# Rattus norvegicus P16391, RT1 class I histocompatibility antigen, AA alpha chain

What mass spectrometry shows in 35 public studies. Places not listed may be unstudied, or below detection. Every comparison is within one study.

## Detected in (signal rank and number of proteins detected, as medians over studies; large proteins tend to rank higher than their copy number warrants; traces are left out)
• PC12 cells: no. 110 of 3900 (1 study)
• blood: no. 110 of 1400 (1 study)
• NR8383 macrophages: no. 130 of 1300 (1 study)
• lung: no. 390 of 5100 (3 studies, 290 to 870)
• NR8383 cells: no. 380 of 3700 (2 studies, 160 to 590)
• primary hepatocytes: no. 470 of 2200 (1 study)
• urine: no. 460 of 1900 (1 study)
• spleen: no. 690 of 2600 (1 study)
• INS-1 832/13 cells: no. 790 of 3200 (1 study)
• INS-1E cells: no. 1600 of 10000 (1 study)
• C6 cells: no. 620 of 1300 (1 study)
• skeletal muscle: no. 1000 of 3400 (1 study)
• heart left ventricle: no. 1100 of 3300 (2 studies, 810 to 1300)
• submandibular gland: no. 1300 of 4700 (1 study)
• bone marrow mesenchymal stromal cells: no. 1700 of 7300 (1 study)
• cardiomyocytes: no. 1200 of 3500 (2 studies, 820 to 1600)
• kidney: no. 1400 of 4000 (6 studies, 1000 to 4200)
• testis: no. 1300 of 3000 (4 studies, 840 to 1800)
• neurointermediate lobe of pituitary: no. 2200 of 7000 (1 study)
• liver: no. 1400 of 2600 (9 studies, middle half 760 to 2000)
• spinal cord: no. 2400 of 6200 (3 studies, 760 to 2800)
• trigeminal ganglion: no. 3100 of 4800 (1 study)

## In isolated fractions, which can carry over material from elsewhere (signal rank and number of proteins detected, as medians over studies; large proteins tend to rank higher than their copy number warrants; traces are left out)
• NR8383 macrophages, culture medium: no. 82 of 540 (1 study)
• NR8383 cells, culture medium: no. 77 of 450 (1 study)
• PC12 cells, culture medium: no. 200 of 1900 (1 study)
• INS-1E cells, membranes: no. 980 of 9300 (1 study)
• INS-1E cells, nucleus: no. 1400 of 9300 (1 study)
• L6 myoblasts, membranes: no. 1300 of 6200 (1 study)

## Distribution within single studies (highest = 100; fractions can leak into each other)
• spleen 100, lung 78, liver 32, testis 21, down to heart 15
• lung 100, skeletal muscle 31, kidney 28, testis 20
• fractions of INS-1E cells: membranes 100, nucleus 95, whole 63, cytoplasm 7

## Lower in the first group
• angiotumoroid (tumor cells plus microvascular fragments) vs microvascular fragment spheroid, in angiotumoroids of primary rat breast tumor cells co-cultured with adipose-derived microvascular fragments in low-attachment culture vs spheroids of rat adipose-derived microvascular fragments grown in low-attachment culture: 1.6-fold (n=4)
• dexamethasone vs untreated, both at 24 h, in primary liver sinusoidal endothelial cells from male Sprague Dawley rats, cultured on collagen: 1.5-fold (n=3)
• dexamethasone plus IL-1β vs IL-1β alone, at 24 h, in primary liver sinusoidal endothelial cells from male Sprague Dawley rats, cultured on collagen: 1.4-fold (n=3)

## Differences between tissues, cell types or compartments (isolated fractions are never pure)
• brain vs liver, in Rattus norvegicus: quantified only in liver (n=3)
• cytoplasm vs total lysate, in Rattus norvegicus INS-1E cells: 11-fold lower (n=3)
• kidney vs lung, in Rattus norvegicus: 4.5-fold lower (n=8, technical repeats)
• lung vs kidney, in Rattus norvegicus: 3.3-fold higher (n=4)
• testis vs liver, both fresh frozen, in Rattus norvegicus: 2.4-fold lower (n=4)